Danio rerio Aspartate aminotransferase (got2b)

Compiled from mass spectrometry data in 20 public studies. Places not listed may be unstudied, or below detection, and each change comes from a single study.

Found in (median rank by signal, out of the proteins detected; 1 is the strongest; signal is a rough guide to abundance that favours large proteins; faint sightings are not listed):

PAC2 cells; rank 60 of 6400 (1 study)
ventricle; rank 76 of 5000 (1 study)
atrium; rank 99 of 5300 (1 study)
tectum and habenula; rank 54 of 720 (1 study)
heart; rank 92 of 1200 (1 study)
heart ventricle; rank 73 of 440 (1 study)
larval trunk; rank 270 of 5700 (1 study)
sperm; rank 280 of 4700 (1 study)
eye; rank 170 of 1700 (2 studies, 140 to 210)
medulla oblongata; rank 120 of 580 (1 study)
telencephalon; rank 140 of 700 (1 study)
heart atrium; rank 170 of 830 (1 study)
larva; rank 410 of 3700 (2 studies, 320 to 500)
endothelial cells; rank 340 of 2000 (1 study)
embryo; rank 270 of 1000 (2 studies, 240 to 300)
liver; rank 710 of 5200 (1 study)
testis; rank 470 of 1100 (1 study)
gastrointestinal tract; rank 1000 of 1700 (1 study)

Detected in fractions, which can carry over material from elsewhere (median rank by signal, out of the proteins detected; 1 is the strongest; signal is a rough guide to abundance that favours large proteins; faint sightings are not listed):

brain, myelin; rank 80 of 480 (1 study)
heart ventricle, decellularized extracellular matrix; rank 95 of 360 (1 study)
heart ventricle, half-decellularized extracellular matrix; rank 96 of 370 (1 study)
retina photoreceptors, outer segments; rank 180 of 1000 (1 study)
skeletal muscle, mitochondria; rank 190 of 1100 (1 study)

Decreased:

zebrafish PAC2 embryonic cell line cultured cells | day 28 (late stationary phase) vs day 4 (early exponential phase) | 1.5x (n=3)